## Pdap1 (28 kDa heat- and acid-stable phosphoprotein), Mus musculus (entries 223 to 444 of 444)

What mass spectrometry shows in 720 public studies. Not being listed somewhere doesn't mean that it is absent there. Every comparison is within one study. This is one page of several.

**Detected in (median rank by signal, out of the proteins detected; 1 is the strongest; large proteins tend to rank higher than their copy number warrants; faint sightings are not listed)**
  forepaw; rank 1300 of 3500 (1 study)
  calvaria; rank 1500 of 4600 (1 study)
  cerebrospinal fluid; rank 1200 of 2800 (1 study)
  TtT/GF cells; rank 1000 of 2000 (1 study)
  cortical cultures (Mus musculus with Human alphaherpesvirus 1); rank 1500 of 4100 (1 study)
  superior mesenteric artery; rank 1100 of 2400 (1 study)
  adipose tissue; rank 1900 of 6500 (1 study)
  intestinal epithelial cells; rank 2000 of 7300 (1 study)
  aortic root; rank 1200 of 2400 (1 study)
  extensor digitorum longus muscle; rank 1400 of 3400 (2 studies, 840 to 1900)
  hippocampal neurons; rank 2000 of 7300 (2 studies, 1900 to 2200)
  kidney tubules; rank 1800 of 6100 (2 studies, 1400 to 2300)
  AML cells; rank 1800 of 5600 (1 study)
  MH22a cells; rank 1900 of 6300 (1 study)
  circle of Willis; rank 1500 of 4000 (1 study)
  subcutaneous adipose tissue; rank 1900 of 6200 (2 studies, 1300 to 2500)
  right atrium; rank 1800 of 5500 (2 studies, 1500 to 2100)
  right ventricle; rank 1700 of 5000 (2 studies, 1400 to 2100)
  left atrium; rank 1800 of 5300 (2 studies, 1300 to 2200)
  dorsal root ganglion macrophages; rank 1100 of 1900 (1 study)
  synovial fluid cells; rank 1400 of 3100 (1 study)
  peritoneal mast cells; rank 1700 of 4700 (1 study)
  glomerulus; rank 1800 of 5100 (4 studies, 1600 to 2700)
  colon; rank 1700 of 4800 (7 studies, 880 to 2000)
  spleen B cells; rank 1900 of 5900 (2 studies, 1600 to 2200)
  small intestine epithelium; rank 1600 of 4200 (2 studies, 1500 to 1700)
  brown adipose tissue; rank 1700 of 4700 (7 studies, 680 to 2500)
  hippocampal CA pyramidal cell layer; rank 1500 of 3800 (1 study)
  oocytes and preimplantation embryos; rank 1300 of 2600 (1 study)
  8-cell embryo; rank 1600 of 3900 (2 studies, 1200 to 2000)
  cortico-hippocampal neurons; rank 1500 of 3800 (1 study)
  naive CD4+ T cells; rank 1400 of 3100 (1 study)
  B cells; rank 2000 of 6000 (3 studies, 1900 to 2000)
  corpus callosum; rank 1800 of 5100 (2 studies, 1000 to 2600)
  bone marrow; rank 1700 of 4400 (4 studies, 1200 to 1800)
  aortic arch; rank 1100 of 1900 (2 studies, 1100 to 1200)
  late 2-cell embryo; rank 1900 of 5200 (2 studies, 1800 to 2000)
  kidney; rank 2000 of 5900 (17 studies, middle half 1700 to 2500)
  4-cell embryo; rank 1600 of 3600 (2 studies, 1200 to 2000)
  monocytic MDSCs; rank 1100 of 1900 (1 study)
  dentate gyrus granule cell layer; rank 1600 of 3700 (1 study)
  triceps brachii muscle; rank 1200 of 2000 (1 study)
  saliva; rank 1400 of 2700 (1 study)
  cecal submucosal edema; rank 1200 of 2100 (1 study)
  blastocyst; rank 1800 of 4400 (3 studies, 980 to 2000)
  colon epithelial cells; rank 2100 of 5800 (4 studies, 540 to 3300)
  liver-recruited macrophages; rank 1900 of 4600 (1 study)
  alveolar type 2 cells; rank 1700 of 3700 (1 study)
  muscle satellite cells; rank 1400 of 2700 (1 study)
  neural retina; rank 2200 of 6200 (2 studies, 780 to 3600)
  macrophages; rank 2100 of 5500 (2 studies, 1300 to 2800)
  cortical astrocytes; rank 1800 of 3900 (2 studies, 680 to 2800)
  dentate gyrus; rank 1700 of 3800 (2 studies, 1400 to 2100)
  splenic CD4+ T cells; rank 1200 of 1700 (1 study)
  Th2 cells; rank 2400 of 7200 (2 studies, 2200 to 2600)
  ML-1 cells; rank 2400 of 7000 (1 study)
  CT26 cells; rank 1400 of 2100 (1 study)
  lung fibroblasts; rank 2500 of 7100 (1 study)
  oocytes; rank 1800 of 3700 (3 studies, 1600 to 2100)
  blood myeloid cells; rank 2300 of 6000 (1 study)
  alveolar macrophages; rank 1900 of 4000 (1 study)
  spinal cord macrophages; rank 2800 of 8400 (1 study)
  cardiomyocytes; rank 2300 of 5800 (2 studies, 1200 to 3400)
  MII oocytes; rank 2200 of 5200 (2 studies, 2200 to 2300)
  late 1-cell embryo; rank 2200 of 5200 (2 studies, 2200 to 2300)
  back skin; rank 1900 of 3600 (1 study)
  bone marrow-derived macrophages (Mus musculus with Mycobacterium avium); rank 1500 of 2100 (1 study)
  cecum; rank 2100 of 4200 (1 study)
  Hoxb8-derived neutrophils; rank 2000 of 3900 (1 study)
  retinal progenitor cells; rank 2200 of 4700 (1 study)
  mixed forebrain culture; rank 1900 of 3300 (1 study)
  N9 microglia; rank 2600 of 6300 (1 study)
  rectus femoris muscle; rank 1800 of 2700 (1 study)
  mammary xenograft tumor (Homo sapiens with Mus musculus); rank 3100 of 8100 (1 study)
  small intestine; rank 2700 of 6000 (2 studies, 1400 to 4000)
  preosteoclasts; rank 2600 of 5600 (1 study)
  astrocytes; rank 3000 of 6800 (2 studies, 2000 to 3900)
  glomerular endothelial cells; rank 2300 of 4000 (1 study)
  mesangial cells; rank 2400 of 3500 (1 study)
  T-cell blasts; rank 2800 of 4100 (1 study)
  primary neurons; rank 4400 of 9200 (1 study)

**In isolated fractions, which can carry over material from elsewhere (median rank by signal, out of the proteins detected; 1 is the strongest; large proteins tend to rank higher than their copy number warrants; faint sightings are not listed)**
  cortical neuron neurites, neurites; rank 280 of 4500 (1 study)
  dental epithelium, nucleus; rank 210 of 2000 (1 study)
  MC38 cells, culture medium; rank 210 of 1800 (1 study)
  mesothelial cells, cytosol; rank 340 of 4200 (1 study)
  iKras PDAC cells, OOPS organic phase; rank 300 of 2600 (1 study)
  embryonic stem cells, nucleus; rank 440 of 4900 (2 studies, 200 to 680)
  C2C12 cells, cytoplasm; rank 550 of 6900 (1 study)
  small intestinal epithelial cells, cytosol; rank 530 of 4900 (1 study)
  bone marrow neutrophils, neutrophil extracellular traps (Mus musculus with SFTS virus); rank 490 of 4200 (1 study)
  brain microvessels, microvascular fragments; rank 740 of 9100 (1 study)
  cancer-associated fibroblasts, culture medium; rank 460 of 3400 (1 study)
  liver, post-nuclear supernatant; rank 490 of 3800 (1 study)
  cortical neuron soma, soma; rank 620 of 5800 (1 study)
  stem cells, chromatin; rank 540 of 4300 (1 study)
  J774 macrophages, light membranes; rank 460 of 3100 (1 study)
  blood plasma, extracellular vesicles; rank 330 of 1500 (1 study)
  blood serum, VLDL; rank 280 of 960 (1 study)
  embryonic stem cells, chromatin; rank 660 of 4900 (2 studies, 160 to 1200)
  MH-S cells, extracellular vesicles; rank 630 of 4300 (1 study)
  bone marrow, cytoplasm; rank 950 of 7300 (1 study)
  bone marrow neutrophils, neutrophil extracellular traps; rank 760 of 4600 (1 study)
  cortical cultures, culture medium (Mus musculus with Human alphaherpesvirus 1); rank 570 of 2600 (1 study)
  embryonic stem cells, cytosol; rank 660 of 3300 (1 study)
  iKras PDAC cells, RNA-bound proteins (OOPS interface); rank 570 of 2200 (1 study)
  liver, nuclear extract; rank 1000 of 6500 (1 study)
  frontal cortex, synaptosomes; rank 730 of 3000 (1 study)
  heart, decellularized extracellular matrix; rank 690 of 2600 (1 study)
  cortical cultures, culture medium; rank 680 of 2500 (1 study)
  astrocytes, culture medium; rank 800 of 3400 (1 study)
  liver, extracellular matrix; rank 740 of 2800 (1 study)
  kidney, nuclear extract; rank 1300 of 7200 (1 study)
  heart left ventricle, soluble fraction; rank 940 of 3800 (1 study)
  GT1-7 cells, light organelle pellet; rank 940 of 3500 (1 study)
  inferior colliculus, synaptosome-enriched P2 fraction; rank 1300 of 4700 (1 study)
  lung, nuclear extract; rank 1700 of 7400 (1 study)
  brain, synaptoneurosomes; rank 1300 of 4300 (1 study)
  mesothelial cells, membranes; rank 1600 of 6000 (1 study)
  cerebral cortex, synaptoneurosomes; rank 2000 of 8600 (1 study)
  liver, cytoplasm; rank 1900 of 6600 (1 study)
  bone marrow, membranes; rank 2400 of 8500 (1 study)

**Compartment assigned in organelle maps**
  cytosol; RAW264.7 cells
  cytoplasm; liver

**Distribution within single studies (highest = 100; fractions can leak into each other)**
  thymus 100, spleen 82, lung 34
  skeletal muscle 100, muscle-tendon junction 69, tendon 31
  liver 100, skeletal muscle 87, kidney 82, brain 76, down to spleen 41
  fractions of neural stem cells: cytosol 100, whole 53, nucleus 17
  fractions of 4T1 cells: small extracellular vesicles 100, blebbisomes 74, motile vesicles 58, large extracellular vesicles 43, down to 2800 g pellet 27

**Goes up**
  conditioned medium of lethally irradiated mouse 3T3-J2 fibroblast feeder cells; low-quality vs standard-quality feeder layer, medium at 16 h: 1.6x (n=3)
  primary B cells from mouse lymph nodes, activated in culture; LPS + IL-4 stimulation vs naive: 2.6x (n=3)
  primary B cells from mouse lymph nodes; activated vs naive: 3.4x (n=3)
  CD19+ B cells sorted from lymph nodes of adult C57BL/6 mice; LPS and IL-4 (24 h) vs naive: 1.6x (n=3)
  B cells purified from lymph nodes of adult C57BL/6 mice; anti-CD40 (40 h) vs naive: 1.5x (n=3)
  B cells purified from lymph nodes of adult C57BL/6 mice; anti-IgM (40 h) vs naive: 2.2x (n=3)
  B cells purified from lymph nodes of adult C57BL/6 mice; anti-IgM + anti-CD40 (40 h) vs naive: 2.2x (n=3)
  B cells purified from lymph nodes of adult C57BL/6 mice; anti-IgM + anti-CD40 + IL-4 (40 h) vs naive: 2.2x (n=3)
  B cells purified from lymph nodes of adult C57BL/6 mice; anti-IgM + IL-4 (40 h) vs naive: 1.7x (n=3)
  blastocysts from C57BL/6J female x PWK/PhJ male mice, cultured in vitro from 8-cell embryos vs full-grown oocytes of C57BL/6J female mice; blastocyst vs full-grown oocyte: 2.4x (n=2)
  naive CD4 T cells sorted from lymph nodes of mice; 24 h anti-CD3/CD28 activation vs resting, wild type: 2.4x (n=3)
  CD8 T cells from spleen of mice; Ant2 knockout vs wild type: quantified only in Ant2 knockout (n=5)
  heart tissue of mice; heterozygous Chchd10 mutant knock-in vs wild type: 1.5x (n=4)
  immortalized mouse macrophages (wild type); LPS (6 h) vs untreated: 1.9x (n=3)
  immortalized mouse macrophages (wild type); LPS (24 h) vs untreated: 1.7x (n=3)
  intestinal epithelial cells isolated from the colon of mice; wild-type Citrobacter rodentium infection vs uninfected: 1.5x (n=2)
  livers of adult female mice after 24 h fasting; hepatocyte Tsc1 knockout with RagA GTP vs wild type: 1.9x (n=4)
  cytoplasmic fraction of livers from 3-month-old C57BL/6 mice; hepatocyte-specific Atg7 knockout vs control: 1.6x
  cultured primary mouse mast cells; IgE and IL-4 vs untreated: 1.5x (n=4)
  oocyte-like cells (mini-oocytes) induced in culture from mouse embryonic stem cells vs fully grown oocytes collected from ovaries of mice; 8F mini-oocytes (day 21) vs in vivo fully grown oocytes: 1.5x (n=3)
  naive CD4+ T cells purified from spleens of mice; 24 h activation with anti-CD3/CD28 vs resting, young mice: 1.8x (n=3)
  mouse NIH-3T3 fibroblasts; valinomycin vs vehicle: 1.7x (n=3)
  right ventricle of adult mice; chronic hypoxia vs standard chow diet (normoxia): 1.6x (n=4)
  flow-sorted splenic CD4+ T cells from Plasmodium chabaudi-infected mice at day 6 of infection; activated (CD11a-positive) vs control (CD11a-negative) CD4+ T cells, in P2rx7 knockout mice: 1.6x (n=3)
  superior mesenteric artery of 14-week-old mice; smooth muscle-specific LRP1 knockout vs wild type: 1.8x (n=4)

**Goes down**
  secreted proteins in concentrated culture supernatant of mouse 9091 pancreatic cancer cells; trametinib plus nintedanib (3 days) vs untreated: 2x (n=3)
  secreted proteins in concentrated culture supernatant of mouse 9091 pancreatic cancer cells; trametinib plus nintedanib (7 days) vs untreated: 1.6x (n=3)
  brain of C57BL/6J mice; 4 weeks vs 1 week of age: 1.7x (n=9)
  C2C12 mouse myoblast cells; Zbed6 knockout vs wild type: 1.5x
  mouse embryonic fibroblasts and early iPSC colonies during reprogramming with Yamanaka factors; CYLD-deficient vs wild-type, day 3 of reprogramming: 2.3x (n=3)
  mouse embryonic fibroblasts and early iPSC colonies during reprogramming with Yamanaka factors; CYLD-deficient vs wild-type, day 4 of reprogramming: 2.7x (n=3)
  neutrophils differentiated from mouse Hoxb8 cells for 4 days vs mouse Hoxb8 cell-derived progenitors, before differentiation; day 4 neutrophils vs day 0 progenitors, control cells: 2.5x (n=3)
  kidney of male mice; ischemia-reperfusion injury vs sham, both on methionine-deprived diet: 1.8x (n=3)
  mouse embryonic fibroblast (MEF) cells; osmotic stress (sucrose 450 mosm/L, 24 h) vs control medium, both mock transfected: 1.6x (n=5)
  primary hepatocytes isolated from liver of adult male C57BL/6NTac mice and 2D-cultured vs liver of adult male C57BL/6NTac mice; 24 h 2D culture of primary hepatocytes vs whole liver: 2.2x (n=8)

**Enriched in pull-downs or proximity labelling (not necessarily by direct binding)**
  streptavidin pull-downs of biotinylated proteins from cortex of adult mice with astrocyte-specific AAV expression; astrocyte TurboID pull-down vs tdTomato control pull-down, both PBS-injected: 4x (n=3)
  streptavidin pull-downs of biotinylated proteins from cortex of adult mice with astrocyte-specific AAV expression; astrocyte TurboID pull-down vs tdTomato control pull-down, both LPS-injected: 5.6x (n=3)
  streptavidin pull-downs of biotinylated proteins from BV-2 mouse microglia expressing TurboID alone vs streptavidin pull-downs of biotinylated proteins from untransduced BV-2 mouse microglia; TurboID-expressing cells vs untransduced cells, both with biotin and PBS: quantified only in TurboID PBS (n=3)
  biotin-phenol proximity-labeled streptavidin pull-downs from AAV-infected primary mouse cortical neurons; APEX2-CDK3 proximity labeling vs control AAV: 6.6x (n=3)
  streptavidin pull-downs of BirA*-fusion proximity labeling in mouse embryonic fibroblasts (MEFs); BirA*-Roquin-1 pull-down vs BirA* alone: 5.7x (n=4)
  nuclear extracts of mouse embryonic stem cells incubated with beads; Klf2 pull-down vs control pull-down: quantified only in Klf2 pull-down (n=2, technical repeats)
  TRAP eluates from hearts of RiboTag mice; HA ribosome pull-down vs control without HA, sham surgery: 2.5x (n=4)
  TRAP eluates from hearts of RiboTag mice; HA ribosome pull-down vs control without HA, after transverse aortic constriction: 5.2x (n=4)
  streptavidin pull-downs of TurboID-biotinylated proteins from hippocampus-cortex of adult C57BL/6J mice expressing TurboID in neurons after 5 days of biotin in drinking water; BIN1 isoform 1-TurboID vs cytosolic TurboID proximity labeling: 2.3x (n=9)
  TurboGFP-Trap pull-downs from mouse IBA brown pre-adipocyte cells with doxycycline-inducible tGFP constructs; TRIB3-tGFP pull-down vs tGFP alone: quantified only in TRIB3-tGFP (n=3)
  streptavidin pull-downs of biotinylated proteins from S-phase synchronized mouse NIH3T3 cells; MCM2-TurboID pull-down vs control: 4.1x (n=2)
  streptavidin pull-downs of biotinylated proteins from S-phase synchronized mouse NIH3T3 cells; POLE3-TurboID pull-down vs control: 14x (n=2)
  streptavidin pull-downs of biotinylated proteins from S-phase synchronized mouse NIH3T3 cells; POLE4-TurboID pull-down vs control: 4.5x (n=2)
  streptavidin pull-downs from somatosensory cortex of Sim1-Cre mice (layer 5 PT neurons); PSD-targeted TurboID vs no TurboID: quantified only in Sim1 PSD (n=2)

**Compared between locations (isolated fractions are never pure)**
  extracellular vesicles from mouse 4T1 breast cancer cells; MoVes vs small EVs: 1.5x lower (n=3)
  Mus musculus; brain capillary fraction vs whole brain lysate: 2.7x lower (n=4)
  Mus musculus; GFP-positive interneurons vs GFP-negative cells, both from sham mice: 1.5x higher (n=6)
  Mus musculus; kidney vs brain: 1.5x lower (n=2)
  mouse neural stem cells; nucleus vs whole cell input: 2.9x lower (n=4)
  mouse neural stem cells; nucleus vs cytosol: 5.5x lower (n=4)
  Mus musculus; podocytes vs endothelial cells: 1.8x lower (n=5)
  Mus musculus T-cell blasts; TIS vs parental cell lysate: 2.7x higher (n=3)
  Mus musculus T-cell blasts; exosomes vs parental cell lysate: 2.6x higher (n=3)
  soleus muscle of mice, dissected into parts; tendon vs central muscle: 3.3x lower (n=4)
  soleus muscle of mice, dissected into parts; tendon vs muscle-tendon junction: 2.4x lower (n=4)

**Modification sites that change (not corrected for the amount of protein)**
  S176 phosphorylation (Q3UHX2): 3T3-L1 adipocytes differentiated in culture from fibroblasts; insulin stimulation vs no insulin, both untreated: 4.3x higher (n=4)
  S176 phosphorylation (Q3UHX2): mouse 3T3-L1 adipocytes differentiated in culture; insulin (100 nM, 10 min) vs no insulin, in control cells: 3.3x higher (n=6)
  S176 phosphorylation (Q3UHX2): mouse 3T3-L1 adipocytes differentiated in culture; insulin (100 nM, 10 min) vs no insulin, in dexamethasone-treated cells: 3.2x higher (n=4)
  S176 phosphorylation (Q3UHX2): mouse 3T3-L1 adipocytes differentiated in culture; insulin (100 nM, 10 min) vs no insulin, in TNF-treated cells: 2.5x higher (n=4)
  S176 phosphorylation (Q3UHX2): mouse 3T3-L1 adipocytes differentiated in culture; insulin (100 nM, 10 min) vs no insulin, in MPQ-treated cells: 3.7x higher (n=4); this study has 4 more such comparisons
  S176 phosphorylation (Q3UHX2): mouse Ba/F3 pro-B cells expressing JAK2; EPO vs untreated, wild-type JAK2: 3.2x higher (n=4)
  S176 phosphorylation (Q3UHX2): mouse Ba/F3 pro-B cells expressing JAK2; ruxolitinib and EPO vs EPO alone, wild-type JAK2: 3.1x lower (n=4)
  S176 phosphorylation (Q3UHX2): Erk1-knockout, Erk2-null mouse embryonic stem cells expressing analogue-sensitive Erk2 Q103A and inducible cRAF-ErT2; 4OHT induction of cRAF-ErT2 (2 h) vs non-induced, both with DMSO: 3.5x higher (n=3)
  S176 phosphorylation (Q3UHX2): Erk1-knockout, Erk2-null mouse embryonic stem cells expressing analogue-sensitive Erk2 Q103A and inducible cRAF-ErT2; 1-NM-PP1 vs DMSO pretreatment, both with 4OHT induction: 2x lower (n=3)
  S176 phosphorylation (Q3UHX2): hearts of 15-week-old male FVB mice; ErbB2 knock-in with ERRα knockout vs wild type: quantified only in KI:KO (n=5)
  S176 phosphorylation (Q3UHX2): mouse NIH3T3 cell clones stably expressing human Erk1; day 3 vs day 1 after plating, Erk1 R84S: 2.4x lower (n=3)
  S176 phosphorylation (Q3UHX2): mouse NIH3T3 cell clones stably expressing human Erk1; BVD-523 vs no inhibitor, Erk1 R84S, day 3: 2.8x lower (n=3)
  S176 phosphorylation (Q3UHX2): mouse NMuMG mammary epithelial cells stably expressing the indicated construct; Fgfr2 lacking exon 18 vs full-length Fgfr2: 2x higher (n=4)
  S176 phosphorylation (Q3UHX2): isolated pancreatic islets of mice; norepinephrine (30 min) vs untreated: 1.5x lower (n=3)
  S178 phosphorylation (Q3UHX2): 3T3-L1 adipocytes differentiated in culture from fibroblasts; insulin stimulation vs no insulin, both untreated: 4.9x higher (n=4)
  S178 phosphorylation (Q3UHX2): mouse 3T3-L1 adipocytes differentiated in culture; insulin (100 nM, 10 min) vs no insulin, in control cells: 2x higher (n=6)
  S178 phosphorylation (Q3UHX2): mouse 3T3-L1 adipocytes differentiated in culture; insulin (100 nM, 10 min) vs no insulin, in dexamethasone-treated cells: 2.5x higher (n=4)
  S178 phosphorylation (Q3UHX2): mouse 3T3-L1 adipocytes differentiated in culture; insulin (100 nM, 10 min) vs no insulin, in TNF-treated cells: 2x higher (n=4)
  S178 phosphorylation (Q3UHX2): mouse 3T3-L1 adipocytes differentiated in culture; insulin (100 nM, 10 min) vs no insulin, in MPQ-treated cells: 3.2x higher (n=4); this study has 2 more such comparisons
  S178 phosphorylation (Q3UHX2): mouse Ba/F3 pro-B cells expressing JAK2; ruxolitinib and EPO vs EPO alone, wild-type JAK2: 1.6x lower (n=4)
  S178 phosphorylation (Q3UHX2): brain (anterior left hemisphere) of mice; P301S (PS19) tauopathy model vs wild type: 1.6x higher (n=4)
  S178 phosphorylation (Q3UHX2): ULK1/ULK2 double knockout mouse embryonic fibroblasts; HBSS starvation (1 h) vs fed DMEM, in ULK1-re-expressing cells: 3.3x lower (n=5)
  S178 phosphorylation (Q3UHX2): Erk1-knockout, Erk2-null mouse embryonic stem cells expressing analogue-sensitive Erk2 Q103A and inducible cRAF-ErT2; 4OHT induction of cRAF-ErT2 (2 h) vs non-induced, both with DMSO: 3x higher (n=3)
  S178 phosphorylation (Q3UHX2): Erk1-knockout, Erk2-null mouse embryonic stem cells expressing analogue-sensitive Erk2 Q103A and inducible cRAF-ErT2; 1-NM-PP1 vs DMSO pretreatment, both with 4OHT induction: 2.5x lower (n=3)
  S178 phosphorylation (Q3UHX2): quiescent primary lung fibroblasts from mice, grown to confluence in culture; 32 °C vs 37 °C, both in 350 mOsm/l medium: 2.3x lower (n=2)
  S178 phosphorylation (Q3UHX2): mouse NIH3T3 cell clones stably expressing human Erk1; day 3 vs day 1 after plating, Erk1 R84H: 6.4x lower (n=3)
  S178 phosphorylation (Q3UHX2): mouse NIH3T3 cell clones stably expressing human Erk1; BVD-523 vs no inhibitor, wild-type Erk1, day 3: 3.5x lower (n=3)
  S178 phosphorylation (Q3UHX2): mouse NIH3T3 cell clones stably expressing human Erk1; BVD-523 vs no inhibitor, Erk1 R84S, day 3: 3.9x lower (n=3)
  S178 phosphorylation (Q3UHX2): mouse NMuMG mammary epithelial cells stably expressing the indicated construct; Fgfr2 lacking exon 18 overexpression vs GFP: 2x higher (n=4)
  S178 phosphorylation (Q3UHX2): isolated pancreatic islets of mice; norepinephrine (30 min) vs untreated: 1.4x lower (n=3)
  S48 phosphorylation (Q3UHX2): mouse 3T3-L1 adipocytes differentiated in culture; chronic insulin vs untreated, both insulin-stimulated: 1.6x higher (n=4)
  S60 phosphorylation (Q3UHX2): brain (anterior left hemisphere) of mice; P301S (PS19) tauopathy model vs wild type: 2.3x lower (n=4)
  S60 and/or S63 phosphorylation (Q3UHX2): mouse 3T3-L1 adipocytes differentiated in culture; insulin (100 nM, 10 min) vs no insulin, in antimycin A-treated cells: 1.8x lower (n=4)
  Y17 phosphotyrosine (Q3UHX2): mouse NMuMG mammary epithelial cells stably expressing the indicated construct; Fgfr2 lacking exon 18 vs full-length Fgfr2: 4.8x lower (n=3)